# Junb (Transcription factor JunB), Mus musculus

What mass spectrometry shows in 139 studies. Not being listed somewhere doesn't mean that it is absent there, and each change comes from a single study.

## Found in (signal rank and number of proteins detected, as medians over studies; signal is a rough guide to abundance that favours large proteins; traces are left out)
* lymph node T cells [no. 1300 of 7000 (1 study)]
* lung adenocarcinoma cells [no. 1200 of 5500 (1 study)]
* small cell lung cancer cells [no. 1400 of 5700 (1 study)]
* Th17 cells [no. 1500 of 4600 (2 studies, 1300 to 1800)]
* RAW264.7 cells (Mus musculus with Streptococcus suis) [no. 1200 of 2800 (1 study)]
* mammary tumor cells [no. 1200 of 2700 (1 study)]
* kidney medullary cells [no. 1600 of 4200 (1 study)]
* pancreatic cancer cells [no. 2200 of 7100 (1 study)]
* Pfa1 cells [no. 1600 of 4100 (1 study)]
* AML12 cells [no. 2000 of 5600 (2 studies, 1900 to 2000)]
* hepatoma cells [no. 2500 of 8600 (1 study)]
* RIL-175 cells [no. 1200 of 1900 (1 study)]
* activated CD4+ T cells [no. 1900 of 4400 (1 study)]
* Th2 cells [no. 2700 of 7200 (2 studies, 2000 to 3300)]
* Hepa 1-6 cells [no. 2500 of 6100 (2 studies, 2100 to 2800)]
* CD8+ T cells [no. 2700 of 6800 (10 studies, middle half 1500 to 4100)]
* MutuDC cells [no. 2600 of 6400 (1 study)]
* fibroblasts [no. 2700 of 6400 (2 studies, 1400 to 4000)]
* pancreatic cancer organoids [no. 2500 of 5100 (1 study)]
* muscle stem cells [no. 2900 of 6900 (1 study)]
* osteoclasts [no. 2100 of 3400 (1 study)]
* Pfa1 embryonic fibroblasts [no. 1900 of 2800 (1 study)]
* Paneth cells (Mus musculus with Salmonella enterica) [no. 2500 of 4600 (1 study)]
* forebrain excitatory neurons [no. 2500 of 4700 (1 study)]
* CD4+ T cells [no. 3200 of 7100 (5 studies, 1500 to 4900)]
* iKras PDAC cells [no. 2700 of 5100 (1 study)]
* natural killer cells [no. 2600 of 4600 (1 study)]
* mIMCD-3 cells [no. 2800 of 5100 (2 studies, 2700 to 2900)]
* LM3 cells [no. 3000 of 5800 (1 study)]
* BMA3.1A7 cells [no. 2900 of 5500 (1 study)]
* microglia [no. 3300 of 6700 (4 studies, 2600 to 4500)]
* gastric epithelial cells [no. 2700 of 4400 (1 study)]
* cortical neurons [no. 3800 of 8600 (1 study)]
* NIH-3T3 cells [no. 3400 of 6800 (1 study)]
* immortalized bone marrow-derived macrophages [no. 2800 of 4400 (3 studies, 2000 to 4000)]
* KP-1 cells [no. 2500 of 3600 (1 study)]
* embryonic fibroblasts [no. 3400 of 6600 (14 studies, middle half 3200 to 4000)]
* cultured microglia [no. 3600 of 7000 (1 study)]
* MEF cells [no. 3100 of 5100 (1 study)]
* Paneth cells [no. 2900 of 4600 (1 study)]
* ML-1 cells [no. 3600 of 7000 (1 study)]
* cytotoxic T cells [no. 3500 of 6400 (4 studies, 3100 to 3700)]
* liver sinusoidal endothelial cells [no. 3500 of 6500 (1 study)]
* RAW264.7 cells [no. 3100 of 5100 (4 studies, 1900 to 3600)]
* BV-2 cells [no. 3700 of 7100 (2 studies, 2000 to 5400)]
* mast cells [no. 3700 of 6600 (1 study)]
* T cells [no. 3500 of 6100 (3 studies, 1900 to 4200)]
* colon [no. 4400 of 8700 (2 studies, 2100 to 6600)]
* E0771 cells [no. 3600 of 6000 (1 study)]
* J774A.1 cells [no. 3600 of 5900 (1 study)]
* hepatocytes [no. 4100 of 7100 (2 studies, 3300 to 4800)]
* bone marrow-derived macrophages [no. 4100 of 6500 (3 studies, 3200 to 4100)]
* tenocytes [no. 4000 of 6200 (1 study)]
* lung fibroblasts [no. 4500 of 7100 (1 study)]
* peritoneal macrophages [no. 4500 of 6800 (1 study)]
* bone marrow inflammatory monocytes [no. 4500 of 6700 (1 study)]
* IMG microglial cells [no. 5100 of 8100 (1 study)]
* spinal cord macrophages [no. 5800 of 8400 (1 study)]

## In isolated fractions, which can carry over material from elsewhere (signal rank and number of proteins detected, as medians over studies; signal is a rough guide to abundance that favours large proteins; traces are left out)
* C2C12 cells, nucleus [no. 1100 of 5800 (1 study)]

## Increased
* LPS + IL-4 stimulation vs naive [primary B cells from mouse lymph nodes, activated in culture]: quantified only in LPS + IL-4 (n=3)
* activated vs naive [primary B cells from mouse lymph nodes]: 17-fold (n=3)
* LPS and IL-4 (24 h) vs naive [CD19+ B cells sorted from lymph nodes of adult C57BL/6 mice]: 7.9-fold (n=3)
* anti-CD40 (40 h) vs naive [B cells purified from lymph nodes of adult C57BL/6 mice]: 3.3-fold (n=3)
* anti-CD40 + IL-4 (40 h) vs naive [B cells purified from lymph nodes of adult C57BL/6 mice]: 7.4-fold (n=3)
* anti-IgM (40 h) vs naive [B cells purified from lymph nodes of adult C57BL/6 mice]: 4.3-fold (n=3)
* anti-IgM + anti-CD40 (40 h) vs naive [B cells purified from lymph nodes of adult C57BL/6 mice]: 15-fold (n=3); this study has 2 more such comparisons
* LPS (6 h) vs untreated, wild type [bone marrow-derived macrophages from mice]: 6.9-fold (n=3)
* LPS (24 h) vs untreated, wild type [bone marrow-derived macrophages from mice]: 3.7-fold (n=3)
* LPS vs untreated [bone marrow-derived macrophages of C57BL/6 mice differentiated in culture with CSF1]: 3.8-fold (n=3)
* LPS (10 ng/ml, 24 h) vs untreated [bone marrow-derived macrophages differentiated in vitro with M-CSF from C57BL/6J mice]: 2-fold (n=4)
* LPS vs unstimulated [neutrophil extracellular traps released by mouse bone marrow neutrophils]: 2-fold (n=3)
* CD3/CD28 activation for 24 h vs non-stimulated, empty vector [primary CD4+ T cells from mice transduced with an empty vector]: 3.5-fold (n=4)
* CD3/CD28 activation for 48 h vs non-stimulated, empty vector [primary CD4+ T cells from mice transduced with an empty vector]: 4.1-fold (n=4)
* CD3/CD28 stimulation for 48 h vs not stimulated, Foxk1 knockout [CD8+ T cells from wild-type mice]: 2-fold (n=4)
* DSS colitis vs untreated [FFPE colon tissue of mice]: quantified only in DSS (n=3)
* DSS colitis day 10 vs healthy [decellularized extracellular matrix of colon from mice]: quantified only in DSS day 10 (n=5)
* wild-type C. rodentium-attached cells (6 dpi) vs uninfected [EpCAM+ colonic epithelial cells sorted from distal colon of C57BL/6 mice]: 1.6-fold (n=3)
* CRM12 C. rodentium-attached cells (6 dpi) vs uninfected [EpCAM+ colonic epithelial cells sorted from distal colon of C57BL/6 mice]: 1.7-fold (n=3)
* Usp30 knockout vs wild type, both restimulated with anti-CD3 for 4.5 h plus cycloheximide [in vitro activated cytotoxic T lymphocytes from mouse, maintained in IL-2]: 2-fold (n=4)
* 4.5 h anti-CD3 restimulation vs IL-2 only, wild type [in vitro activated cytotoxic T lymphocytes from mouse, maintained in IL-2]: 3.7-fold (n=4)
* 4.5 h anti-CD3 restimulation vs IL-2 only, Usp30 knockout [in vitro activated cytotoxic T lymphocytes from mouse, maintained in IL-2]: 3.2-fold (n=4)
* TCR restimulation (4 h) vs unstimulated [cytotoxic CD8+ T cells (CTL) generated in culture from P14 TCR-transgenic mouse lymphocytes]: 14-fold (n=3)
* anti-CD3 restimulation (4.5 h) vs IL-2 maintained unstimulated, both untreated [mouse cytotoxic T lymphocytes (CD8+ effector T cells) expanded in culture]: 3.7-fold (n=4)
* dTAG degrader (6 h) vs control [acid-extracted histone fraction of Hdac1/2-deleted mouse embryonic stem cells expressing HDAC1-FKBP12(F36V)]: 7.2-fold (n=4)
* medium from Atg7 knockout adipocytes vs medium from wild type adipocytes, both on high-fat diet [medium conditioned for 24 h by gonadal white adipose tissue adipocytes from high-fat-diet-fed mice]: 1.7-fold (n=4)
* 6-AN/Cys@ZIF-8 (24 h) vs untreated [mouse Hepa1-6 hepatoma cells]: 1.5-fold (n=4)
* Kras G12D induction (doxycycline 24 h) vs uninduced [RNA-crosslinked protein interface fraction (OOPS) of mouse iKras pancreatic ductal adenocarcinoma cells]: 1.9-fold (n=6)
* Kras G12D induction (doxycycline 24 h) vs uninduced [mouse iKras pancreatic ductal adenocarcinoma cells]: 1.8-fold (n=2)
* LPS (24 h) vs untreated, in wild type cells [immortalized adult-derived mouse microglial (IMG) cells]: 2.8-fold (n=3)
* LPS (12 h) vs untreated [immortalised bone marrow-derived macrophages (iBMDM) from mice, control sgRNA]: 2-fold (n=4)
* transfected Kdo2-lipid A (1 ng/mL, 24 h) vs untreated [immortalized bone-marrow-derived macrophages from mice]: 1.9-fold (n=3)
* LPS (6 h) vs untreated [immortalized mouse macrophages (wild type)]: 1.8-fold (n=3)
* LPS (24 h) vs untreated [immortalized mouse macrophages (wild type)]: 1.7-fold (n=3)
* wild-type Citrobacter rodentium infection vs uninfected [intestinal epithelial cells isolated from the colon of mice]: 1.4-fold (n=2)
* Neisseria OMVs (50 µg/mL, 24 h) vs PBS [mouse macrophages in culture]: 3.3-fold (n=3)
* LPS (100 ng/ml, 24 h) vs untrained [macrophages differentiated in culture from mouse Hoxb8 progenitors with M-CSF]: 4.5-fold (n=4)
* poly(I:C) (10 µg/ml, 24 h) vs untrained [macrophages differentiated in culture from mouse Hoxb8 progenitors with M-CSF]: 6.1-fold (n=4)
* IL-4 vs untreated [cultured primary mouse mast cells]: 2.2-fold (n=4)
* IgE, IL-4 and IL-33 vs untreated [cultured primary mouse mast cells]: 1.7-fold (n=4)
* low arginine vs normal arginine medium, both with DMSO [mouse MBEC4 brain microvascular endothelial cells]: 1.7-fold (n=3)
* low arginine vs normal arginine medium, both with GCN2iB [mouse MBEC4 brain microvascular endothelial cells]: 2-fold (n=3)
* osmotic stress (sucrose 450 mosm/L, 24 h) vs control medium, both mock transfected [mouse embryonic fibroblast (MEF) cells]: 2.7-fold (n=5)
* osmotic stress (sucrose 450 mosm/L, 24 h) vs control medium, both Bpgm knockdown [mouse embryonic fibroblast (MEF) cells]: 2.2-fold (n=5)
* CpG vs mock [MutuDC dendritic cell line from mouse]: 7.3-fold (n=3)
* bafilomycin A1 vs mock [MutuDC dendritic cell line from mouse]: 2.4-fold (n=3)
* 24 h activation with anti-CD3/CD28 vs resting, young mice [naive CD4+ T cells purified from spleens of mice]: 3.5-fold (n=3)
* cerulein-induced acute pancreatitis vs sham [pancreas of mice]: quantified only in AP (n=6)
* Navitoclax vs vehicle in cerulein-induced acute pancreatitis [pancreas of mice]: 2-fold (n=6)
* 24 h 2D culture of primary hepatocytes vs whole liver [primary hepatocytes isolated from liver of adult male C57BL/6NTac mice and 2D-cultured vs liver of adult male C57BL/6NTac mice]: 4.4-fold (n=8)
* IFN-γ and LPS (24 h) vs untreated [mouse RAW264.7 macrophage cell line]: 4.1-fold (n=3, technical repeats)
* LPS vs untreated, in ROSA control knockout cells [RAW264.7-Dox-Cas9 mouse macrophage cells with Cas9 induced by doxycycline]: 1.9-fold (n=3)
* Pkp2 conditional knockout vs control [right ventricle of mice]: 1.4-fold (n=5)
* imiquimod with vehicle gel vs vehicle gel only [back skin of adult mice]: 1.9-fold (n=6)
* IL-1β and IL-23 (psoriatic) vs IL-7 alone (homeostatic) [in vitro-expanded IL-17-producing γδ T cells from mouse lymph nodes]: 8.3-fold (n=12)

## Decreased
* midostaurin (100 nM, 24 h) vs untreated [subcellular fractions of mouse Ba/F3 cells expressing FLT3-ITD in the juxtamembrane domain]: 2.3-fold (n=3)
* dexamethasone with LPS vs LPS alone [bone marrow-derived macrophages of C57BL/6 mice differentiated in culture with CSF1]: 2.9-fold (n=3)
* LPS plus dexamethasone vs LPS alone (24 h) [bone marrow-derived macrophages differentiated in vitro with M-CSF from C57BL/6J mice]: 1.9-fold (n=4)
* cycloheximide vs none, during 4.5 h anti-CD3 restimulation, wild type [in vitro activated cytotoxic T lymphocytes from mouse, maintained in IL-2]: 7.3-fold (n=4)
* cycloheximide vs none, during 4.5 h anti-CD3 restimulation, Usp30 knockout [in vitro activated cytotoxic T lymphocytes from mouse, maintained in IL-2]: 4.1-fold (n=4)
* day 3 vs day 0 of reprogramming, CYLD-deficient [mouse embryonic fibroblasts and early iPSC colonies during reprogramming with Yamanaka factors]: 1.7-fold (n=3)
* 0.3 µM remdesivir plus 6 µM ivermectin vs infected DMSO control [mouse H2.35 liver epithelial cells]: 4.7-fold (n=3)
* 10 µM remdesivir vs infected DMSO control [mouse H2.35 liver epithelial cells]: 4.1-fold (n=3)
* remdesivir plus ivermectin vs 0.3 µM remdesivir alone, both infected [mouse H2.35 liver epithelial cells]: 6.6-fold (n=3)
* ethanol vs untreated, in wild-type cells [mouse kidney medullary (KM) cells]: 3.2-fold (n=3)
* ethanol vs untreated, in Bbs4 knockout cells [mouse kidney medullary (KM) cells]: 2.3-fold (n=3)
* heat stress vs control [mouse RAW264.7 macrophage cells]: 2-fold (n=3)
* cligosiban vs vehicle gel, both with imiquimod [back skin of adult mice]: 1.7-fold (n=6)
* anti-IL-17RA antibody vs vehicle gel, both with imiquimod [back skin of adult mice]: 2-fold (n=6)

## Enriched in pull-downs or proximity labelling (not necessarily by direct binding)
* FLAG-C18ORF25 pull-down vs FLAG-GFP alone, basal state [anti-FLAG pull-downs from mouse C2C12 myotubes expressing FLAG-C18ORF25 vs anti-FLAG pull-downs from mouse C2C12 myotubes expressing FLAG-GFP]: 4.9-fold (n=4)
* flow-sorted mitotic chromosomes vs mitotic lysate pellet [mitotic lysate pellet of metaphase-arrested mouse E14Tg2a embryonic stem cells]: 4.7-fold (n=3)
* biotin-labelled p300 proximity pull-down vs no-biotin control [streptavidin pull-downs from mouse embryonic stem cells expressing a p300 proximity-labelling fusion]: quantified only in Plus biotin (n=6)
* MCM2-TurboID pull-down vs control [streptavidin pull-downs of biotinylated proteins from S-phase synchronized mouse NIH3T3 cells]: 12-fold (n=2)
* POLE3-TurboID pull-down vs control [streptavidin pull-downs of biotinylated proteins from S-phase synchronized mouse NIH3T3 cells]: 20-fold (n=2)
* double-stranded ISD vs single-stranded ISD DNA [nucleic acid affinity pull-downs from lysates of mouse RAW 264.7 macrophages]: 4.2-fold (n=4)
* RNA:ISD hybrid vs single-stranded ISD DNA [nucleic acid affinity pull-downs from lysates of mouse RAW 264.7 macrophages]: 2.3-fold (n=4)

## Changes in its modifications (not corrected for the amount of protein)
* S23 phosphorylation (P09450): TNF vs untreated, both unstimulated [mouse 3T3-L1 adipocytes differentiated in culture]: 2.3-fold higher (n=4)
* S248 phosphorylation (P09450): chronic insulin vs untreated, both insulin-stimulated [mouse 3T3-L1 adipocytes differentiated in culture]: 1.8-fold higher (n=4)
* S248 phosphorylation (P09450): TNF vs untreated, both insulin-stimulated [mouse 3T3-L1 adipocytes differentiated in culture]: 3.8-fold higher (n=4)
* S248 phosphorylation (P09450): TNF vs untreated, both unstimulated [mouse 3T3-L1 adipocytes differentiated in culture]: 4.8-fold higher (n=4)
* S248 phosphorylation (P09450): JAK2 V617F vs wild-type JAK2, both untreated [mouse Ba/F3 pro-B cells expressing JAK2]: 2.1-fold lower (n=4)
* S248 phosphorylation (P09450): quizartinib (24 h) vs untreated [mouse Ba/F3 cells expressing FLT3-ITD with the insertion in the juxtamembrane domain]: 3-fold lower (n=4)
* S248 phosphorylation (P09450): 32 °C vs 37 °C, both in 350 mOsm/l medium [quiescent primary lung fibroblasts from mice, grown to confluence in culture]: 1.4-fold higher (n=2)
* S248 phosphorylation (P09450): BVD-523 vs no inhibitor, Erk1 R84S, day 3 [mouse NIH3T3 cell clones stably expressing human Erk1]: 2.5-fold lower (n=3)
* S256 phosphorylation (P09450): chronic insulin vs untreated, both insulin-stimulated [mouse 3T3-L1 adipocytes differentiated in culture]: 1.9-fold higher (n=4)
* S256 phosphorylation (P09450): TNF vs untreated, both insulin-stimulated [mouse 3T3-L1 adipocytes differentiated in culture]: 4-fold higher (n=4)
* S256 phosphorylation (P09450): TNF vs untreated, both unstimulated [mouse 3T3-L1 adipocytes differentiated in culture]: 3.7-fold higher (n=4)
* S256 phosphorylation (P09450): ruxolitinib and EPO vs EPO alone, wild-type JAK2 [mouse Ba/F3 pro-B cells expressing JAK2]: 1.8-fold higher (n=4)
* S256 phosphorylation (P09450): quizartinib (24 h) vs untreated [mouse Ba/F3 cells expressing FLT3-ITD with the insertion in the juxtamembrane domain]: 3.5-fold lower (n=4)
* S256 phosphorylation (P09450): HBSS starvation (1 h) vs fed DMEM, in ULK1-re-expressing cells [ULK1/ULK2 double knockout mouse embryonic fibroblasts]: 3.6-fold lower (n=5)
* S256 phosphorylation (P09450): etoposide (0.5 µM, 4 h) vs untreated [mouse embryonic stem cells grown in SILAC medium]: 2-fold higher (n=2)
* S256 phosphorylation (P09450): day 3 vs day 1 after plating, wild-type Erk1 [mouse NIH3T3 cell clones stably expressing human Erk1]: 2.5-fold higher (n=3)
* S256 phosphorylation (P09450): BVD-523 vs no inhibitor, wild-type Erk1, day 3 [mouse NIH3T3 cell clones stably expressing human Erk1]: 2.4-fold lower (n=3)
* S256 phosphorylation (P09450): BVD-523 vs no inhibitor, Erk1 R84S, day 3 [mouse NIH3T3 cell clones stably expressing human Erk1]: 2.9-fold lower (n=3)
* S256 phosphorylation (P09450): Fgfr2 lacking exon 18 overexpression vs GFP [mouse NMuMG mammary epithelial cells stably expressing the indicated construct]: 1.6-fold higher (n=4)
* T104 phosphorylation (P09450): HBSS starvation (1 h) vs fed DMEM, in ULK1-re-expressing cells [ULK1/ULK2 double knockout mouse embryonic fibroblasts]: 1.7-fold lower (n=5)
* T252 phosphorylation (P09450): chronic insulin vs untreated, both insulin-stimulated [mouse 3T3-L1 adipocytes differentiated in culture]: 1.9-fold higher (n=4)
* T252 phosphorylation (P09450): TNF vs untreated, both insulin-stimulated [mouse 3T3-L1 adipocytes differentiated in culture]: 4.3-fold higher (n=4)
* T252 phosphorylation (P09450): TNF vs untreated, both unstimulated [mouse 3T3-L1 adipocytes differentiated in culture]: 3.8-fold higher (n=4)
* T252 phosphorylation (P09450): quizartinib (24 h) vs untreated [mouse Ba/F3 cells expressing FLT3-ITD with the insertion in the juxtamembrane domain]: 3.9-fold lower (n=4)
* T252 phosphorylation (P09450): HBSS starvation (1 h) vs fed DMEM, in ULK1-re-expressing cells [ULK1/ULK2 double knockout mouse embryonic fibroblasts]: 3.7-fold lower (n=5)
* T252 phosphorylation (P09450): day 3 vs day 1 after plating, wild-type Erk1 [mouse NIH3T3 cell clones stably expressing human Erk1]: 3.4-fold higher (n=3)
* T252 phosphorylation (P09450): BVD-523 vs no inhibitor, wild-type Erk1, day 3 [mouse NIH3T3 cell clones stably expressing human Erk1]: 2.9-fold lower (n=3)